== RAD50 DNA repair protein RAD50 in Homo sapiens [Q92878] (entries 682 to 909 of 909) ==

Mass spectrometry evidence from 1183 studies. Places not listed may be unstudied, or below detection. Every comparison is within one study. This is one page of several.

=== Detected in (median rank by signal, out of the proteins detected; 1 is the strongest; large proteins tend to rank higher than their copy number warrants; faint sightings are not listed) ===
  H1975 cells; rank 2000 of 3000 (1 study)
  frontal lobe; rank 2000 of 3000 (1 study)
  hippocampus; rank 2600 of 4800 (1 study)
  bronchial epithelial cells (Homo sapiens with Severe acute respiratory syndrome-related coronavirus); rank 2700 of 5400 (1 study)
  thoracic aorta; rank 3100 of 6800 (1 study)
  MDA-MB-415 cells; rank 2400 of 4000 (1 study)
  temporal cortex; rank 2800 of 5300 (1 study)
  myoblasts (Homo sapiens with Zika virus); rank 2200 of 3300 (1 study)
  THP-1 cells (Homo sapiens with Mycobacterium marinum); rank 2100 of 3100 (1 study)
  patient-derived glioblastoma cells; rank 2500 of 4100 (1 study)
  skin organoid epidermis; rank 3200 of 7100 (1 study)
  carotid atherosclerotic plaque; rank 2600 of 4400 (1 study)
  bronchial epithelial cells (Homo sapiens with Severe acute respiratory syndrome coronavirus 2); rank 2900 of 5400 (1 study)
  myoblasts; rank 2300 of 3400 (1 study)
  bone marrow mesenchymal progenitor cells; rank 2400 of 3500 (1 study)
  monocyte-derived mature dendritic cells (Homo sapiens with Human alphaherpesvirus 2); rank 2500 of 3900 (1 study)
  iPSC-derived dopaminergic neurons; rank 3800 of 8800 (1 study)
  IGROV1 cells; rank 2900 of 5200 (1 study)
  iPSC-derived midbrain dopaminergic neurons; rank 3400 of 6800 (2 studies, 2700 to 4000)
  mature monocyte-derived dendritic cells (Homo sapiens with human herpesvirus 1); rank 2600 of 3800 (1 study)
  pluripotent stem cell-derived neurons; rank 2700 of 4100 (1 study)
  myotubes; rank 3000 of 4800 (1 study)
  cerebral cortex; rank 3300 of 5600 (1 study)
  left ventricle; rank 3500 of 6200 (3 studies, 2700 to 4800)
  BeWo b30 cells; rank 2800 of 4000 (1 study)
  sperm; rank 3200 of 5000 (4 studies, 2600 to 3400)
  colon cancer cells; rank 3500 of 6100 (1 study)
  blastocyst; rank 3400 of 5800 (1 study)
  intestinal organoid monolayers (Homo sapiens with microbial community); rank 3600 of 6300 (1 study)
  SK-MEL-147 cells; rank 4200 of 8000 (1 study)
  jejunal enteroids; rank 3800 of 6700 (1 study)
  2-cell embryo; rank 3700 of 6100 (1 study)
  HEL cells; rank 3500 of 5500 (1 study)
  interventricular septum; rank 3600 of 5400 (1 study)
  LS174T cells; rank 3900 of 6000 (1 study)
  germinal vesicle oocytes; rank 4000 of 6000 (1 study)
  myocardium; rank 4000 of 6000 (1 study)
  IMR-90 cells; rank 4600 of 7500 (1 study)

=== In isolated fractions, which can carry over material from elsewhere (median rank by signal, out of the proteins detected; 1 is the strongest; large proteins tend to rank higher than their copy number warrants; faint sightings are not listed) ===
  Huh7 cells, nucleus; rank 37 of 4200 (1 study)
  K562 cells, NP-40-soluble fraction; rank 70 of 5400 (1 study)
  fibroblasts, nucleus (Homo sapiens with Murine respirovirus); rank 120 of 6600 (1 study)
  fibroblasts, nucleus; rank 120 of 6600 (1 study)
  HEK293 cells, chromatin; rank 150 of 4500 (1 study)
  Jurkat cells, nucleus; rank 140 of 1900 (1 study)
  keratinocytes, integrin adhesion complexes; rank 130 of 1500 (1 study)
  metastatic melanoma tissue, extracellular vesicles; rank 280 of 6000 (1 study)
  LAPC-4 cells, extracellular vesicles; rank 290 of 5600 (1 study)
  HAP1 cells, nucleus; rank 200 of 2400 (1 study)
  iPSC-derived cortical neurons, insoluble fraction; rank 230 of 3200 (1 study)
  foreskin fibroblasts, nucleus; rank 330 of 4500 (1 study)
  HEK293 cells, polysome fractions 11-20; rank 300 of 2300 (1 study)
  HBEC34-KT cells, culture medium; rank 460 of 5000 (1 study)
  U2OS cells, nucleus; rank 360 of 3100 (1 study)
  HEK293 cells, nucleoplasm; rank 390 of 3700 (2 studies, 340 to 450)
  HEK293 cells, polysome fractions 9-10; rank 350 of 2900 (1 study)
  ARH-77 cells, cell surface; rank 330 of 2500 (1 study)
  BV-173 cells, cell surface; rank 370 of 2500 (1 study)
  BEAS-2B cells, nucleus; rank 440 of 3600 (1 study)
  HEK293 cells, Sarkosyl-soluble fraction; rank 450 of 3300 (1 study)
  HEK293F cells, nucleus; rank 560 of 5100 (1 study)
  SU-DHL-5 cells, chromatin; rank 510 of 3400 (1 study)
  KBM-7 cells, chromatin; rank 520 of 3200 (1 study)
  Caco-2 cells, extracellular vesicles; rank 380 of 1700 (1 study)
  COLO 205 cells, extracellular vesicles; rank 430 of 2100 (1 study)
  brain microvessels, microvessels; rank 380 of 1600 (1 study)
  coronary artery endothelial cells, nucleus; rank 330 of 1200 (1 study)
  Huh7 cells, cytoplasm; rank 760 of 5700 (1 study)
  MDA-MB-231 cells, nucleus; rank 690 of 4600 (1 study)
  RPMI 8226 cells, cell surface; rank 610 of 3400 (1 study)
  pancreatic cancer cell lines, nucleus; rank 580 of 2800 (1 study)
  engineered vascular tissue, ECM-enriched extract (guanidine); rank 980 of 7800 (1 study)
  MIA PaCa-2 cells, membranes; rank 530 of 2300 (1 study)
  Expi293F cells, extracellular vesicles; rank 610 of 2900 (1 study)
  K562 cells, lysosomal insoluble fraction; rank 700 of 3600 (1 study)
  HL-60 cells, nucleus; rank 500 of 1900 (1 study)
  L363 cells, cell surface; rank 640 of 3000 (1 study)
  glioblastoma cells, mitochondria-associated membranes; rank 1000 of 7500 (1 study)
  HEK293T cells, microsomes; rank 980 of 6400 (1 study)
  Caco-2 cells, culture medium; rank 580 of 2200 (1 study)
  HEK293T cells, extracellular vesicles; rank 580 of 2100 (1 study)
  fibroblasts, organelles; rank 1000 of 6700 (1 study)
  RPE1 cells, chromatin; rank 890 of 4600 (1 study)
  kidney organoids, extracellular matrix; rank 780 of 3500 (1 study)
  HEK293 cells, soluble fraction; rank 890 of 4300 (1 study)
  C91/PL cells, virions (Homo sapiens with Human T-lymphotropic virus 1); rank 620 of 2100 (1 study)
  HEK293T cells, lysosomes; rank 740 of 2700 (1 study)
  KE-37 cells, centrosomes; rank 800 of 3000 (1 study)
  naive pluripotent stem cells, chromatin; rank 1100 of 5600 (1 study)
  kidney organoids, cellular fraction; rank 970 of 4100 (1 study)
  AMO-1 cells, cell surface; rank 780 of 2600 (1 study)
  fibroblasts, organelles (Homo sapiens with Murine respirovirus); rank 1300 of 6700 (1 study)
  PNT2 cells, membranes; rank 860 of 3000 (1 study)
  iPSC-derived motor neurons, synaptosomes; rank 940 of 3300 (1 study)
  HEK293 cells, mitochondria; rank 1200 of 5200 (4 studies, 800 to 2000)
  16HBE14o- cells, microvesicles; rank 1100 of 3800 (1 study)
  fibroblasts, cytosol; rank 1400 of 6100 (1 study)
  HEK293F cells, cytoplasm; rank 1300 of 5700 (1 study)
  foreskin fibroblasts, cytoplasm; rank 1400 of 5900 (1 study)
  colorectal cancer cell lines, culture medium; rank 1200 of 4100 (1 study)
  cerebral cortex, microvessels; rank 1400 of 6100 (1 study)
  rhabdomyosarcoma cells, membranes; rank 1300 of 4500 (1 study)
  PC-3 cells, membranes; rank 1300 of 4600 (1 study)
  LS1034 cells, culture medium; rank 1500 of 5700 (1 study)

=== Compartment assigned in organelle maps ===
  nucleus; NCI-H1568 cells, NCI-H1975 cells, NCI-H2009 cells, NCI-H727 cells, Flp-In 293 cells, liver, HEK293 cells, SGBS adipocytes, SGBS preadipocytes, THP-1 cells

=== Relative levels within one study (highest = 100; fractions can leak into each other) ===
  thyroid cancer cells 100, pleura cancer cell lines 74, pancreas cancer cell lines 71, biliary tract cancer cell lines 71, down to autonomic ganglia cancer cell lines 35
  MDA-MB-453 cells 100, MDA-MB-231 cells 98, HCC1599 cells 72, HCC1937 cells 71, down to HCC2157 cells 39
  Kupffer cells 100, hepatic stellate cells 37, liver sinusoidal endothelial cells 33, hepatocytes 21
  HT-29 cells 100, induced pluripotent stem cells 70, RKO cells 39
  embryoid bodies 100, embryonic stem cells 80, foreskin fibroblasts 55
  BV-173 cells cell surface 100, KOPN-8 cells cell surface 41, BEL-1 cells cell surface 39, EBV B lymphoblastoid cells cell surface 32, down to SUP-B15 cells cell surface 5
  ML-2 cells 100, SKM-1 cells 88, MV4-11 cells 82, ME-1 cells 79, down to KG-1a cells 19
  SU.86.86 cells 100, TT cells 48, COR-L24 cells 48, KYSE-270 cells 43
  embryonic stem cells 100, 2102Ep cells 43
  HEK293T cells 100, CAL-33 cells 95, Jurkat cells 68, SK-N-AS cells 46
  stromal vascular fraction 100, white adipose tissue 49, adipocytes 39
  HEK293T cells 100, RPE1 cells 79, U2OS cells 51, HCT116 cells 31
  SNU-182 cells 100, HLE cells 89, HuH-6 cells 79, PLC/PRF/5 cells 75, down to Huh7 cells 38
  K562 cells 100, NCI-H2030 cells 64, NCI-H1975 cells 59, A431 cells 58, down to SK-MEL-147 cells 13
  PANC-1 cells 100, MIA PaCa-2 cells 93, SW1990 cells 75, AsPC-1 cells 75, down to HPAC cells 51
  SNU-182 cells 100, HLE cells 89, Huh-6 cells 79, PH5CH-LTm cells 78, down to Huh7 cells 38
  GIN31 cells 100, GIN28 cells 85, GIN8 cells 78, astrocytes 25
  PANC-1 cells 100, PANC-1 and stellate cell co-culture 88, pancreatic stellate cells 1
  PANC-1 cells 100, PANC-1 and stellate cell co-culture 84, pancreatic stellate cells 10
  OVSAHO cells 100, CaOV3 cells 85, SK-OV-3 cells 77, KURAMOCHI cells 70, down to IGROV1 cells 28
  fractions of neural stem cells: nucleus 100, whole 33, cytosol 24
  fractions of HEK293T cells: whole 100, microsomes 63, REEP5-positive ER membrane vesicles 45
  fractions of HEK293T cells: whole 100, microsomes 63, SEC61b-positive ER membrane vesicles 55
  fractions of MDA-MB-231 cells: small extracellular vesicles 100, blebbisomes 44, motile vesicles 28, large extracellular vesicles 23

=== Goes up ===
  formalin-fixed paraffin-embedded tissue from colorectal cancer patients; primary colorectal cancer tumour vs normal colon tissue: 2.5x (n=16)
  patient-derived GNS166 glioma stem cells cultured as adherent neural stem cell cultures; 5 µM FRB44 vs untreated: 1.6x (n=4)
  human HCT116 colon cancer cells; 40 µM berberine vs DMSO control: 3.2x (n=3, technical repeats)
  human HEK293 cells; MRPS27 knockout vs wild type: 1.5x (n=4)
  human HEK293 cells; MRPS31 knockout vs wild type: 1.6x (n=4)
  hepatic progenitor cells (day 9 of differentiation) derived from human embryonic stem cells; HNF4A DNA-binding domain deletion vs wild type, at day 9: 1.8x (n=4)
  human HT-29 colorectal adenocarcinoma cells; 25 µM mitragynine (24 h) vs DMSO vehicle: 2x (n=5)
  human HT-29 colorectal adenocarcinoma cells; 50 µM mitragynine (24 h) vs DMSO vehicle: 1.7x (n=5)
  H9 human embryonic stem cells differentiating into induced neurons by NGN2 induction; day 4 vs day 0 of neuronal differentiation: 1.3x (n=2)
  H9 human embryonic stem cells differentiating into induced neurons by NGN2 induction; day 6 vs day 0 of neuronal differentiation: 1.3x (n=2)
  H9 human embryonic stem cells differentiating into induced neurons by NGN2 induction; day 8 vs day 0 of neuronal differentiation: 1.3x (n=2)
  small extracellular vesicles from the supernatant of human iPSC-derived astrocytes; JC polyomavirus infection (day 28) vs mock infection: 6.1x (n=4)
  human K029A melanoma cells; chronic BRAF-inhibitor resistant vs parental, both DMSO-treated: 1.8x (n=3)
  liver tissue from patients with hepatocellular carcinoma; hepatocellular carcinoma tumor vs adjacent non-tumor tissue: 2.6x (n=124)
  immune cell-depleted cell pellets (tumor, hepatocyte and stromal cells) from liver tissue of patients with hepatocellular carcinoma; hepatocellular carcinoma tumor vs adjacent non-tumorous liver: 2.4x (n=29)
  RIPA-soluble protein fraction of human liver tissue; severe alcohol-related hepatitis vs healthy liver: 2.1x (n=11)
  human MDA-MB-231 breast cancer cells; NEDD4 siRNA knockdown vs control siRNA: 1.4x (n=3)
  human PaTu-8902 pancreatic cancer cells; 500 nM brequinar (7 days) vs DMSO: 1.3x (n=3)
  human PC-3 prostate cancer cells; long-term zinc treatment vs untreated: 1.9x (n=3)
  human RD embryonal rhabdomyosarcoma cells; STAU1 knockdown vs control: 2.5x (n=3)
  human SW620 colorectal cancer cells; oxaliplatin vs untreated, both with OGT knockdown: 6.1x (n=3)
  human SW620 colorectal adenocarcinoma cells; Pladienolide B (1.5 nM, 48 h) vs untreated: 1.4x (n=3)
  PMA-differentiated human THP-1 macrophages; MVA infection (12 h) vs mock-infected (12 h): 1.5x (n=2)
  PMA-differentiated human THP-1 macrophages; MVA infection with cytosine arabinoside (12 h) vs mock-infected (12 h): 1.4x (n=2)

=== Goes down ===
  human 22Rv1 prostate cancer cells vs human RWPE-1 benign prostate epithelial cells; 22Rv1 prostate cancer cells vs benign RWPE-1 cells, both in MEM: 6.6x (n=3)
  human A1847 ovarian cancer cells; dBET6-resistant vs parental: 2x (n=4)
  human A1847 ovarian cancer cells; thalidomide-degrader-resistant vs parental: 1.8x (n=4)
  primary B cells isolated from human peripheral blood and cultured; EBV infection (2 days) vs uninfected: 1.3x (n=3)
  primary B cells isolated from human peripheral blood and cultured; EBV infection (4 days) vs uninfected: 1.4x (n=3)
  primary B cells isolated from human peripheral blood and cultured; EBV infection (7 days) vs uninfected: 1.3x (n=3)
  human cerebral organoids derived from stem cells; day 70 vs day 0 of differentiation: 1.4x (n=4)
  human cerebral organoids derived from stem cells; day 120 vs day 0 of differentiation: 1.5x (n=4)
  10-week cortical organoids differentiated from human induced pluripotent stem cells vs human induced pluripotent stem cells (UCLiOO017-A-1 line); cortical organoids (IDMA medium) vs undifferentiated iPSCs: 4.3x (n=3)
  10-week cortical organoids differentiated from human induced pluripotent stem cells vs human induced pluripotent stem cells (UCLiOO017-A-1 line); cortical organoids (BrainPhys medium) vs undifferentiated iPSCs: 4.9x (n=3)
  culture medium of human HaCaT keratinocytes; IL-1β vs vehicle control: 3.1x (n=5)
  human HCT116 colorectal cancer cells; BRG1 knockout after 8 months vs early time point: 1.3x (n=2)
  human HCT116 cells; indisulam (24 h) vs DMSO: 1.6x (n=6)
  lysosomes purified from human HEK293T cells; LYSET knockout vs wild type: 2x (n=3)
  human induced pluripotent stem cells undergoing hepatogenic differentiation; day 20 of HC3X differentiation vs day 0 undifferentiated: 1.6x (n=4)
  human HT-1080 cells; PSTK knockout vs wild type: 7.6x (n=5)
  human HT-1080 cells; PSTK knockout vs wild type, both treated with BSO: 3.6x (n=5)
  human hTERT RPE-1 retinal pigment epithelial cells; ionizing radiation-induced senescence vs proliferating cells: 1.7x (n=4)
  human Huh7 cells; 10 µM DUBTAC A1 (48 h) vs DMSO: 1.6x (n=3)
  proliferative early-passage human IMR90 lung fibroblasts; Inflachromene (5 days) vs untreated: 1.7x (n=3)
  human iPSC-derived NGN2-induced glial-free excitatory neurons (igNeurons) differentiated from iPSCs; 9 days of differentiation vs undifferentiated iPSCs: 1.9x (n=3)
  human iPSC-derived NGN2-induced glial-free excitatory neurons (igNeurons) differentiated from iPSCs; day 40 neurons vs undifferentiated iPSCs: quantified only in iPSC day 0 (n=3)
  human iPSC-derived cardiomyocytes; day 60 vs day 5 of maturation, wild type: 2.2x (n=3)
  human iPSC-derived cardiomyocytes; day 60 vs day 5 of maturation, cTnC D65A mutant: 1.6x (n=3)
  human iPSC-derived endothelial cells vs human induced pluripotent stem cells; iPSC-derived endothelial cells (day 21) vs undifferentiated iPSCs: 2x (n=3)
  human KOLF2.1J iPSCs differentiated into neurons in culture; day 28 of neuronal differentiation vs undifferentiated iPSCs: 1.7x (n=5)
  human NGN3-inducible iPSC-derived neurons (NGN3m line) differentiated in culture; day 5 vs day 3 of doxycycline-induced NGN3 differentiation: 1.6x (n=3)
  human Ff-I01 iPSCs differentiated into hepatocyte-like cells in 2D culture; day 13 of differentiation vs day 0 iPSCs: 1.4x (n=3)
  human Ff-I01 iPSCs differentiated into hepatocyte-like cells in 2D culture; day 17 of differentiation vs day 0 iPSCs: 1.4x (n=2)
  human Ff-I01 iPSCs differentiated into hepatocyte-like cells in 2D culture; day 21 of differentiation vs day 0 iPSCs: 1.3x (n=3)
  lysosomes isolated by Lyso-IP from human K562 CRISPRi cells (total lysosomal extract); ATP6V1E1 knockdown vs non-targeting control: 1.4x (n=3)
  fresh-frozen tumour tissue from patients with liver or bile duct cancers; hepatocellular carcinoma vs intrahepatic cholangiocarcinoma on normal liver: 6.3x (n=6)
  monocyte-derived myeloid cells from healthy human blood donors vs monocytes from healthy human blood donors; M2 macrophages vs monocytes: 1.7x (n=3)
  WHO grade I meningioma tumour tissue from patients; formalin-fixed paraffin-embedded vs fresh frozen preservation: 2.1x (n=8)
  CD14+ monocytes purified from human peripheral blood and cultured 4 h in RPMI with 5% FCS; LPS (100 ng/ml, 4 h) vs unstimulated: 3.5x (n=5)
  human PC3 prostate cancer cells vs human RWPE-1 benign prostate epithelial cells; PC3 prostate cancer cells vs benign RWPE-1 cells, both in MEM: 3.1x (n=3)
  human ReNcell neural stem cells differentiated into neurons; day 8 vs day 0 of neuronal induction, 2D culture: 1.3x (n=2)
  human ReNcell neural stem cells differentiated into neurons; day 18 vs day 0 of neuronal induction, 2D culture: 1.4x (n=2)
  human SH-SY5Y neuroblastoma cells; FT671 vs DMSO, undifferentiated: 1.6x (n=3)
  human SH-SY5Y neuroblastoma cells; differentiation for 10 days vs undifferentiated, wild type: 1.5x (n=3)
  formalin-fixed paraffin-embedded testis biopsies from men with azoospermia; Sertoli cell only syndrome vs obstructive azoospermia with normal spermatogenesis: 1.6x (n=9)
  chromatin fraction of human U2OS cells; H2O2 (60 min) vs untreated: 1.8x (n=4)

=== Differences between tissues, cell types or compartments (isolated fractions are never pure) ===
  Homo sapiens; primary adipocytes vs stromal vascular fraction: 2.5x lower (n=7)
  microdissected layers of human developing neocortex; cortical plate vs ventricular zone: 2x lower (n=4, technical repeats)
  Homo sapiens cultured cells; nucleus vs cytoplasm in mock-infected cells: 20x higher (n=4)
  conditioned medium of human DiFi colorectal cancer cells; supermeres vs extracellular vesicle pellet, 2D culture: quantified only in EV pellet 2D (n=3)
  Homo sapiens; embryonic stem cells vs foreskin fibroblasts: quantified only in hESCs (n=3)
  Homo sapiens; foreskin fibroblasts vs H9 embryonic stem cells: 1.4x lower (n=3)
  Homo sapiens foreskin fibroblasts; nuclear vs cytoplasmic fraction, mock-infected: 6x higher (n=3)
  Homo sapiens; HCT116 vs HCT15 cells, both with BSA vehicle: 2.9x lower (n=6)
  Homo sapiens HEK293F cells; nuclear fraction vs cytoplasmic fraction: 3.4x higher (n=4)
  human HEK293T cells expressing cleavable epitope-tagged REEP5; microsomes vs cell lysate: 1.6x lower (n=3)
  human HEK293T cells expressing cleavable epitope-tagged SEC61b; microsomes vs cell lysate: 1.7x lower (n=3)
  Homo sapiens; HLE cells vs PH5CH hepatocytes: 1.6x higher (n=3)
  Homo sapiens; HT-29 cells vs iPSCs: 1.4x higher (n=3)
  Homo sapiens iPSC-derived cortical neurons; neurites vs somata, wild-type ZNF804A: 2.7x lower (n=5)
  sorted cells of the IDH1-mutant astrocytoma-derived line LGG275 after growth factor withdrawal; CD44-negative GLAST-negative oligodendrocyte-like cells vs CD44-positive GLAST-positive astrocyte-like cells: 1.8x higher (n=3)
  extracellular vesicles from human MDA-MB-231 breast cancer cells; MoVes vs small EVs: 3.5x lower (n=3)
  human neural stem cells; nucleus vs cytosol: 2.9x higher (n=4)
  Homo sapiens; hSYN1::dTomato+ neurons vs SOX2::EGFP+ progenitors at day 40: 1.3x lower (n=3)
  Homo sapiens; hSYN1::dTomato+ neurons vs SOX2::EGFP+ progenitors at day 60: 1.5x lower (n=3)
  Homo sapiens; hSYN1::dTomato+ neurons vs SOX2::EGFP+ progenitors at day 90: 1.5x lower (n=3)
  Homo sapiens; hSYN1::dTomato+ neurons vs SOX2::EGFP+ progenitors at day 120: 1.4x lower (n=3)
  Homo sapiens; stroma vs tumor epithelium: 4.2x lower (n=15)
  Homo sapiens; RKO cells vs iPSCs: 1.8x lower (n=3)
  Homo sapiens cell surface; RS4;11 B-ALL cells vs EBV B lymphoblastoid cells: 5x lower (n=3)
  Homo sapiens; SCC-25 cells vs HSC-6 cells: 2.9x lower (n=3)
  Homo sapiens; whole adipose tissue vs stromal vascular fraction: 1.7x lower (n=7)

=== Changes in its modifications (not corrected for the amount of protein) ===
  K1012 acetylation (Q92878): human JJN3 multiple myeloma cells; KANSL2 knockout vs wild type: 1.4x lower (n=4)
  S470 phosphorylation (Q92878): human PANC-1 pancreatic carcinoma cells; vvDD-IL2 vaccinia virus infection vs mock: 1.9x higher (n=4)
  S560 phosphorylation (Q92878): human SU-DHL-4 cells; additional 10% serum (10 min) vs untreated: 10x lower (n=4)
  S635 phosphorylation (Q92878): human MIA PaCa-2 pancreatic cancer cells; MRTX1257 (24 h) vs DMSO: 1.6x higher (n=4)
  S635 phosphorylation (Q92878): human OVCAR5 ovarian cancer cells; cisplatin for 24 h vs untreated, V5-CT45 cells: 1.7x higher (n=4)
  S635 phosphorylation (Q92878): human U251 glioblastoma cells; 10 µM L41 (72 h) vs untreated: 1.6x higher (n=4)
  T690 phosphorylation (Q92878): human retinal pigment epithelial cells; USP7 inhibitor (4 h) vs untreated: 1.5x higher (n=2)
  T690 phosphorylation (Q92878): human retinal pigment epithelial cells; okadaic acid vs untreated: 1.7x higher (n=3)